# Nqo2 – Ribosyldihydronicotinamide dehydrogenase [quinone] in Rattus norvegicus

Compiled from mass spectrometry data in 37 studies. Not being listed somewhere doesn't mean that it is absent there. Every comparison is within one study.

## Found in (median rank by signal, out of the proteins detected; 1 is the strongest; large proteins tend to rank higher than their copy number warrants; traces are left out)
- spinal cord  rank 740 of 6200 (3 studies, 340 to 3100)
- kidney  rank 760 of 5100 (5 studies, 660 to 2400)
- heart ventricle  rank 800 of 2100 (1 study)
- heart left ventricle  rank 1000 of 3300 (4 studies, 430 to 1700)
- urine  rank 860 of 1900 (1 study)
- primary hepatocytes  rank 1000 of 2200 (1 study)
- right ventricle  rank 1300 of 3200 (2 studies, 580 to 2000)
- left ventricle  rank 1800 of 5400 (1 study)
- right atrium  rank 1800 of 5700 (1 study)
- frontal cortex  rank 2000 of 6700 (1 study)
- left atrium  rank 1900 of 5600 (1 study)
- liver  rank 1500 of 3400 (9 studies, middle half 1300 to 1600)
- heart  rank 1700 of 4200 (9 studies, middle half 640 to 1900)
- neurointermediate lobe of pituitary  rank 2400 of 7400 (2 studies, 2100 to 2600)
- cerebellar white matter  rank 2100 of 4900 (1 study)
- medial amygdala  rank 2100 of 4500 (1 study)
- cochlea  rank 1400 of 2000 (1 study)
- cerebellum molecular layer  rank 2300 of 5100 (1 study)
- testis  rank 1700 of 2800 (1 study)
- cardiomyocytes  rank 2900 of 5500 (1 study)
- trigeminal ganglion  rank 3200 of 4800 (1 study)

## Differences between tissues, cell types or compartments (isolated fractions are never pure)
- Rattus norvegicus; kidney vs lung: quantified only in kidney (n=8, technical repeats)
- Rattus norvegicus; liver vs brain: quantified only in liver (n=8, technical repeats)
- Rattus norvegicus; lung vs kidney: quantified only in kidney (n=4)
- Rattus norvegicus; skeletal muscle vs heart: quantified only in heart (n=8, technical repeats)
- Rattus norvegicus; testis vs kidney: quantified only in kidney (n=4)